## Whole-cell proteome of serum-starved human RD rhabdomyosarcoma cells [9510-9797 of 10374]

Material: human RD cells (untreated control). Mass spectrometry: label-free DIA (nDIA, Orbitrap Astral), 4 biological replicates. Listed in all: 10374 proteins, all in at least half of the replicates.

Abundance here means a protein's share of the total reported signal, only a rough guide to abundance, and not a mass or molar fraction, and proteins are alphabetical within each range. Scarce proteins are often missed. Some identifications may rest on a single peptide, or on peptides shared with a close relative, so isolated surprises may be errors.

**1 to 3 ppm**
- A4GALT Lactosylceramide 4-alpha-galactosyltransferase
- ABHD13 Protein ABHD13
- ABTB2 Ankyrin repeat and BTB/POZ domain-containing protein 2
- ABTB3 Ankyrin repeat- and BTB/POZ domain-containing protein 3
- ADAM22 Disintegrin and metalloproteinase domain-containing protein 22
- ADAMTS12 A disintegrin and metalloproteinase with thrombospondin motifs 12
- ADAMTS7 A disintegrin and metalloproteinase with thrombospondin motifs 7
- ADCY7 Adenylate cyclase type 7
- AFF3 AF4/FMR2 family member 3
- ANGPT1 Angiopoietin-1
- ANGPTL1 Angiopoietin-related protein 1
- ANKRD1 Ankyrin repeat domain-containing protein 1
- ANKRD13C Ankyrin repeat domain-containing protein 13C
- ANKRD22 Ankyrin repeat domain-containing protein 22
- ARID5A AT-rich interactive domain-containing protein 5A
- ARL4D ADP-ribosylation factor-like protein 4D
- ATP10D Phospholipid-transporting ATPase VD
- ATP23 Mitochondrial inner membrane protease ATP23 homolog
- ATXN7L3 Ataxin-7-like protein 3
- AXIN1 Axin-1
- B9D2 B9 domain-containing protein 2
- C1orf74 UPF0739 protein C1orf74
- C1QTNF3 Complement C1q tumor necrosis factor-related protein 3
- C1QTNF5 Complement C1q tumor necrosis factor-related protein 5
- C2orf42 Uncharacterized protein C2orf42
- C4orf46 Renal cancer differentiation gene 1 protein
- CADM4 Cell adhesion molecule 4
- CCDC106 Coiled-coil domain-containing protein 106
- CCDC14 Coiled-coil domain-containing protein 14
- CCDC15 Coiled-coil domain-containing protein 15
- CCDC82 Coiled-coil domain-containing protein 82
- CCNF Cyclin-F
- CCR9 C-C chemokine receptor type 9
- CD164 Sialomucin core protein 24
- CDK20 Cyclin-dependent kinase 20
- CEP20 Centrosomal protein 20
- CEP63 Centrosomal protein of 63 kDa
- CES3 Carboxylesterase 3
- CFAP418 Cilia- and flagella-associated protein 418
- CFAP43 Cilia- and flagella-associated protein 43
- CFAP97 Cilia- and flagella-associated protein 97
- CHPT1 Cholinephosphotransferase 1
- CLSTN3 Calsyntenin-3
- CNTN3 Contactin-3
- COL13A1 Collagen alpha-1(XIII) chain
- COL7A1 Collagen alpha-1(VII) chain
- COP1 E3 ubiquitin-protein ligase COP1
- CPAP Centrosomal P4.1-associated protein
- CRAMP1 Protein cramped-like
- CREB3L2 Cyclic AMP-responsive element-binding protein 3-like protein 2
- CRY1 Cryptochrome-1
- CTTNBP2 Cortactin-binding protein 2
- CXCR4 C-X-C chemokine receptor type 4
- CYP2W1 Cytochrome P450 2W1
- DAGLA Diacylglycerol lipase-alpha
- DCLRE1A DNA cross-link repair 1A protein
- DDI1 Protein DDI1 homolog 1
- DEAF1 Deformed epidermal autoregulatory factor 1 homolog
- DGCR2 Integral membrane protein DGCR2/IDD
- DGCR6 Protein DGCR6
- DISC1 Disrupted in schizophrenia 1 protein
- DNAH6 Dynein axonemal heavy chain 6
- DOK7 Protein Dok-7
- DPF3 Zinc finger protein DPF3
- DUSP16 Dual specificity protein phosphatase 16
- DYRK2 Dual specificity tyrosine-phosphorylation-regulated kinase 2
- DZIP1 Cilium assembly protein DZIP1
- E4F1 Transcription factor E4F1
- EEF2KMT Protein-lysine N-methyltransferase EEF2KMT
- EFHC1 EF-hand domain-containing protein 1
- EFNB3 Ephrin-B3
- ELOVL2 Very long chain fatty acid elongase 2
- ETV1 ETS translocation variant 1
- FAAP20 Fanconi anemia core complex-associated protein 20
- FAHD2B Oxaloacetate tautomerase FAHD2B, mitochondrial
- FAM161A Protein FAM161A
- FAM184A Protein FAM184A
- FAM200A Protein FAM200A
- FAM216A Protein FAM216A
- FANCF Fanconi anemia group F protein
- FANCM Fanconi anemia group M protein
- FBXL14 F-box/LRR-repeat protein 14
- FBXW5 F-box/WD repeat-containing protein 5
- FGF5 Fibroblast growth factor 5
- FOXO1 Forkhead box protein O1
- FOXO3 Forkhead box protein O3
- FOXO6 Forkhead box protein O6
- GAL3ST4 Galactose-3-O-sulfotransferase 4
- GAREM1 GRB2-associated and regulator of MAPK protein 1
- GAS8 Dynein regulatory complex subunit 4
- GLIPR1 Glioma pathogenesis-related protein 1
- GMFG Glia maturation factor gamma
- GPANK1 G patch domain and ankyrin repeat-containing protein 1
- GTF2H2C General transcription factor IIH subunit 2-like protein
- HDAC10 Polyamine deacetylase HDAC10
- HDAC9 Histone deacetylase 9
- HEMK1 MTRF1L release factor glutamine methyltransferase
- HEXIM2 Protein HEXIM2
- HILPDA Hypoxia-inducible lipid droplet-associated protein
- HLA-E HLA class I histocompatibility antigen, alpha chain E
- HSF2 Heat shock factor protein 2
- HSPB6 Heat shock protein beta-6
- IFT70B Intraflagellar transport protein 70B
- JRK Jerky protein homolog
- KCTD17 BTB/POZ domain-containing protein KCTD17
- KCTD2 BTB/POZ domain-containing protein KCTD2
- KDM4F Probable lysine-specific demethylase 4F
- KIAA0753 Protein moonraker
- KIF21B Kinesin-like protein KIF21B
- KIF9 Kinesin-like protein KIF9
- KITLG Kit ligand
- KIZ Centrosomal protein kizuna
- KLHDC8B Kelch domain-containing protein 8B
- KLHL31 Kelch-like protein 31
- KMT2E Inactive histone-lysine N-methyltransferase 2E
- KRBA1 Protein KRBA1
- KRCC1 Lysine-rich coiled-coil protein 1
- LACC1 Purine nucleoside phosphorylase LACC1
- LARGE1 Xylosyl- and glucuronyltransferase LARGE1
- LBX2 Transcription factor LBX2
- LIN37 Protein lin-37 homolog
- LINS1 Protein Lines homolog 1
- LRRC24 Leucine-rich repeat-containing protein 24
- MAB21L2 Protein mab-21-like 2
- MAPK11 Mitogen-activated protein kinase 11
- MAPK8IP1 C-Jun-amino-terminal kinase-interacting protein 1
- MAPT Microtubule-associated protein tau
- MBTPS2 Membrane-bound transcription factor site-2 protease
- MEF2A Myocyte-specific enhancer factor 2A
- MEIOC Meiosis-specific coiled-coil domain-containing protein MEIOC
- MINDY2 Ubiquitin carboxyl-terminal hydrolase MINDY-2
- MORC4 MORC family CW-type zinc finger protein 4
- MR1 Major histocompatibility complex class I-related protein 1
- MTARC1 Mitochondrial amidoxime-reducing component 1
- MTERF2 Transcription termination factor 2, mitochondrial
- MTSS1 Protein MTSS 1
- MTURN Maturin
- MYCN N-myc proto-oncogene protein
- MYMK Protein myomaker
- MYO18B Unconventional myosin-XVIIIb
- N4BP2L2 NEDD4-binding protein 2-like 2
- NAPB Beta-soluble NSF attachment protein
- NETO2 Neuropilin and tolloid-like protein 2
- NPHP1 Nephrocystin-1
- NRG1 Pro-neuregulin-1, membrane-bound isoform
- NRIP3 Nuclear receptor-interacting protein 3
- NUDT22 Uridine diphosphate glucose pyrophosphatase NUDT22
- ODAD2 Outer dynein arm-docking complex subunit 2
- ODC1 Ornithine decarboxylase
- OTUD7A OTU domain-containing protein 7A
- OTX1 Homeobox protein OTX1
- OXLD1 Oxidoreductase-like domain-containing protein 1
- P4HA3 Prolyl 4-hydroxylase subunit alpha-3
- PACRGL PACRG-like protein
- PARP8 Protein mono-ADP-ribosyltransferase PARP8
- PDP2 [Pyruvate dehydrogenase [acetyl-transferring]]-phosphatase 2, mitochondrial
- PEX2 Peroxisome biogenesis factor 2
- PHLPP2 PH domain leucine-rich repeat-containing protein phosphatase 2
- PIGM GPI alpha-1,4-mannosyltransferase I, catalytic subunit
- PLA2G7 Platelet-activating factor acetylhydrolase
- PLEKHG5 Pleckstrin homology domain-containing family G member 5
- PLEKHH2 Pleckstrin homology domain-containing family H member 2
- PMS2P11 Putative postmeiotic segregation increased 2-like protein 11
- PODXL2 Podocalyxin-like protein 2
- PPFIA4 Liprin-alpha-4
- PPP1R14A Protein phosphatase 1 regulatory subunit 14A
- PPP1R15B Protein phosphatase 1 regulatory subunit 15B
- PPP1R3F Protein phosphatase 1 regulatory subunit 3F
- PRELID1 PRELI domain-containing protein 1, mitochondrial
- PTP4A3 Protein tyrosine phosphatase type IVA 3
- RAB15 Ras-related protein Rab-15
- RAD54L DNA repair and recombination protein RAD54-like
- RALGDS Ral guanine nucleotide dissociation stimulator
- RARA Retinoic acid receptor alpha
- RBM48 RNA-binding protein 48
- RBP7 Retinoid-binding protein 7
- RCAN2 Calcipressin-2
- RCBTB1 RCC1 and BTB domain-containing protein 1
- REV1 DNA repair protein REV1
- RFX2 DNA-binding protein RFX2
- RFXANK DNA-binding protein RFXANK
- RNF8 E3 ubiquitin-protein ligase RNF8
- RNFT1 E3 ubiquitin-protein ligase RNFT1
- ROBO3 Roundabout homolog 3
- S100PBP S100P-binding protein
- SALL1 Sal-like protein 1
- SECTM1 Secreted and transmembrane protein 1
- SESN3 Sestrin-3
- SETD6 N-lysine methyltransferase SETD6
- SHC4 SHC-transforming protein 4
- SLC16A7 Monocarboxylate transporter 2
- SLC19A2 Thiamine transporter 1
- SLC25A14 Brain mitochondrial carrier protein 1
- SLC25A21 Mitochondrial 2-oxodicarboxylate carrier
- SLC25A30 Kidney mitochondrial carrier protein 1
- SLC25A39 Mitochondrial glutathione transporter SLC25A39
- SLC2A4RG SLC2A4 regulator
- SLC35F5 Solute carrier family 35 member F5
- SLC36A1 Proton-coupled amino acid transporter 1
- SLC38A6 Solute carrier family 38 member 6
- SLC45A4 Solute carrier family 45 member 4
- SLC6A8 Sodium- and chloride-dependent creatine transporter 1
- SLC9A9 Sodium/hydrogen exchanger 9
- SMAGP Small cell adhesion glycoprotein
- SMARCA2 SWI/SNF-related matrix-associated actin-dependent regulator of chromatin subfamily A member 2
- SNURF SNRPN upstream reading frame protein
- SORBS1 Sorbin and SH3 domain-containing protein 1
- SOX13 Transcription factor SOX-13
- SP4 Transcription factor Sp4
- SPATA13 Spermatogenesis-associated protein 13
- SPHK1 Sphingosine kinase 1
- SPIN2B Spindlin-2B
- SPPL3 Signal peptide peptidase-like 3
- SPRTN DNA-dependent metalloprotease SPRTN
- SRPK3 SRSF protein kinase 3
- ST6GAL1 Beta-galactoside alpha-2,6-sialyltransferase 1
- ST6GALNAC3 Alpha-N-acetylgalactosaminide alpha-2,6-sialyltransferase 3
- STK33 Serine/threonine-protein kinase 33
- SUSD6 Sushi domain-containing protein 6
- SYBU Syntabulin
- TBC1D12 TBC1 domain family member 12
- TBC1D14 TBC1 domain family member 14
- TBRG1 Transforming growth factor beta regulator 1
- TCAIM T-cell activation inhibitor, mitochondrial
- TEDC2 Tubulin epsilon and delta complex protein 2
- TEN1 CST complex subunit TEN1
- TESK2 Dual specificity testis-specific protein kinase 2
- THBD Thrombomodulin
- THSD7A Thrombospondin type-1 domain-containing protein 7A
- TLNRD1 Talin rod domain-containing protein 1
- TMCO6 Transmembrane and coiled-coil domain-containing protein 6
- TMEM129 E3 ubiquitin-protein ligase TM129
- TMEM184B Transmembrane protein 184B
- TMEM35B Transmembrane protein 35B
- TMEM53 Transmembrane protein 53
- TOB1 Protein Tob1
- TRAIP E3 ubiquitin-protein ligase TRAIP
- TRIM16L Tripartite motif-containing protein 16-like protein
- TSHZ1 Teashirt homolog 1
- TSPAN4 Tetraspanin-4
- TUBD1 Tubulin delta chain
- TXNDC11 Thioredoxin domain-containing protein 11
- UBXN2B UBX domain-containing protein 2B
- UNC13D Protein unc-13 homolog D
- UNC5D Netrin receptor UNC5D
- USP45 Ubiquitin carboxyl-terminal hydrolase 45
- VASH1 Tubulinyl-Tyr carboxypeptidase 1
- WIPF3 WAS/WASL-interacting protein family member 3
- ZBTB46 Zinc finger and BTB domain-containing protein 46
- ZBTB49 Zinc finger and BTB domain-containing protein 49
- ZCCHC14 Zinc finger CCHC domain-containing protein 14
- ZDHHC2 Palmitoyltransferase ZDHHC2
- ZDHHC21 Palmitoyltransferase ZDHHC21
- ZFHX2 Zinc finger homeobox protein 2
- ZFP62 Zinc finger protein 62 homolog
- ZFX Zinc finger X-chromosomal protein
- ZNF107 Zinc finger protein 107
- ZNF16 Zinc finger protein 16
- ZNF254 Zinc finger protein 254
- ZNF260 Zinc finger protein 260
- ZNF280D Zinc finger protein 280D
- ZNF286A Zinc finger protein 286A
- ZNF329 Zinc finger protein 329
- ZNF410 Zinc finger protein 410
- ZNF446 Zinc finger protein 446
- ZNF564 Zinc finger protein 564
- ZNF573 Zinc finger protein 573
- ZNF581 Zinc finger protein 581
- ZNF595 Zinc finger protein 595
- ZNF597 Zinc finger protein 597
- ZNF624 Zinc finger protein 624
- ZNF625 Zinc finger protein 625
- ZNF639 Zinc finger protein 639
- ZNF664 Zinc finger protein 664
- ZNF689 Zinc finger protein 689
- ZNF7 Zinc finger protein 7
- ZNF71 Endothelial zinc finger protein induced by tumor necrosis factor alpha
- ZNF721 Zinc finger protein 721
- ZNF732 Zinc finger protein 732
- ZNF749 Zinc finger protein 749
- ZNF835 Zinc finger protein 835
- ZNF845 Zinc finger protein 845
- ZNF850 Zinc finger protein 850
- ZNF91 Zinc finger protein 91
- ZNHIT1 Zinc finger HIT domain-containing protein 1
- ZSCAN5A Zinc finger and SCAN domain-containing protein 5A
- ZSWIM5 Zinc finger SWIM domain-containing protein 5
- ZYG11A Protein zyg-11 homolog A